## ALOXE3 – Hydroperoxide isomerase ALOXE3, Homo sapiens

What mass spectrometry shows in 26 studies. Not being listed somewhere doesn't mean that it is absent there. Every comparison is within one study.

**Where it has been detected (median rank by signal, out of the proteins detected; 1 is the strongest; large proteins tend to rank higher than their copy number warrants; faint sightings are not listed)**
- intracranial artery	no. 180 of 420 (1 study)
- gastric tumor tissue	no. 430 of 1500 (1 study)
- arterial media	no. 300 of 670 (1 study)
- inner limiting membrane	no. 300 of 670 (1 study)
- epidermis	no. 370 of 600 (3 studies, 99 to 1500)
- sweat	no. 500 of 920 (2 studies, 490 to 500)
- alveoli	no. 650 of 1400 (1 study)
- CHP-212 cells	no. 790 of 1900 (1 study)
- Purkinje cells	no. 1100 of 3400 (1 study)
- gastric tumor stroma	no. 760 of 1500 (1 study)
- endometrial organoids	no. 650 of 1100 (1 study)
- epiretinal membrane	no. 690 of 1200 (1 study)
- small airway	no. 1300 of 2600 (1 study)
- epithelium overlying fibroblastic foci	no. 1300 of 2500 (1 study)
- type 1 skeletal muscle fibers	no. 1300 of 1900 (1 study)
- transplanted colon organoids	no. 2500 of 6700 (1 study)
- stratum corneum	no. 1800 of 3500 (1 study)
- organotypic epidermis	no. 3100 of 6700 (1 study)
- honeycomb cyst airway	no. 2300 of 3500 (1 study)
- skin organoid epidermis	no. 3300 of 7100 (1 study)
- colon organoids	no. 5100 of 7500 (1 study)

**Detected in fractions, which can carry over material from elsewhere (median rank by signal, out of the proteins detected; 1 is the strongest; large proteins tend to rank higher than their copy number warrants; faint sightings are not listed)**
- skin, amyloid fibril extract	no. 370 of 1900 (1 study)
- colorectal cancer organoids, culture medium	no. 910 of 3700 (1 study)

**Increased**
- decellularized extracellular matrix deposited by iPSC-derived cardiac fibroblasts | pro-fibrotic conditions (no bFGF, higher seeding density) vs control (bFGF) | 3-fold (n=3)
- skin tape strips from adults with moderate-to-severe atopic dermatitis, abrocitinib arm | abrocitinib 4 weeks vs before treatment, lesional skin | 3.8-fold (n=11)

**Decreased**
- human HCC827 lung adenocarcinoma cells | gefitinib-resistant HCC827/GR vs parental HCC827 | quantified only in HCC827 parental (n=3)
- laser-microdissected inner epidermis (excluding stratum corneum) of human skin biopsies | lesional vs non-lesional skin of psoriasis patients | 1.9-fold (n=8)
- laser-microdissected inner epidermis (excluding stratum corneum) of human skin biopsies | lesional psoriasis skin vs healthy control skin | 2.1-fold (n=8)

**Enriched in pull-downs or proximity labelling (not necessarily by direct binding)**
- streptavidin pull-downs of biotinylated proteins from CD9-knockout human A549 lung epithelial cells | CD9-TurboID vs cytosolic TurboID, 30 min biotin | quantified only in CD9 uninfected 30 min (n=3)

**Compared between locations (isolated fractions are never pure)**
- Homo sapiens A549 cells | late vs early endosomes, infected without amphotericin B | 1.7-fold higher (n=3)
- laser-capture microdissected formalin-fixed lung tissue from humans | fibroblastic foci vs IPF alveoli | 7.1-fold lower (n=12)